Title: Rattus norvegicus Pdcd2l, Programmed cell death 2-like [D3ZSC2]

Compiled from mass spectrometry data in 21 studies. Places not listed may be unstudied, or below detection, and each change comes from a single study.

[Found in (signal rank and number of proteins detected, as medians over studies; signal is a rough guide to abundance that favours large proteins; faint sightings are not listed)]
spermatids: #330 of 4200 (1 study)
spermatocytes: #460 of 4300 (1 study)
testis: #1300 of 4400 (2 studies, 640 to 2000)
lung: #2300 of 7600 (2 studies, 1700 to 2900)
Sertoli cells: #2000 of 4400 (1 study)
NR8383 cells: #3400 of 6000 (1 study)
kidney: #3800 of 6500 (2 studies, 3000 to 4600)
cerebellum molecular layer: #3400 of 5100 (1 study)
trigeminal ganglion: #3400 of 4800 (1 study)
cultured neuronal cells: #3800 of 6300 (1 study)
cardiomyocytes: #3700 of 5500 (1 study)
primitive heart tube: #4400 of 7100 (1 study)
INS-1E cells: #5300 of 10000 (1 study)
heart primordium: #4600 of 7200 (1 study)
heart: #4300 of 6400 (3 studies, 2700 to 4400)
spinal cord: #4500 of 6900 (2 studies, 4300 to 4800)
frontal cortex: #4700 of 6700 (1 study)
hippocampus: #5600 of 8500 (2 studies, 5400 to 5800)

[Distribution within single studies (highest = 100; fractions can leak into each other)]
testis 100, skeletal muscle 20, lung 12, kidney 12
fractions of INS-1E cells: cytoplasm 100, whole 41, nucleus 11, membranes 5

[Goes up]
1 day of differentiation vs undifferentiated myoblasts, in membrane-enriched fraction of rat L6 myoblast cell line differentiated into myotubes: 1.4× (n=3)
3 days of differentiation vs undifferentiated myoblasts, in membrane-enriched fraction of rat L6 myoblast cell line differentiated into myotubes: 1.9× (n=3)
7-day myotubes vs undifferentiated myoblasts, in membrane-enriched fraction of rat L6 myoblast cell line differentiated into myotubes: 2× (n=3)

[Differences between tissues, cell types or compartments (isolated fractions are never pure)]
cytoplasm vs total lysate, in Rattus norvegicus INS-1E cells: 1.9× higher (n=3)
membrane fraction vs total lysate, in Rattus norvegicus INS-1E cells: 11× lower (n=3)
nucleus vs total lysate, in Rattus norvegicus INS-1E cells: 3.8× lower (n=3)
leg muscle vs kidney, in Rattus norvegicus: 1.7× higher (n=4)
testis vs kidney, in Rattus norvegicus: 8.1× higher (n=4)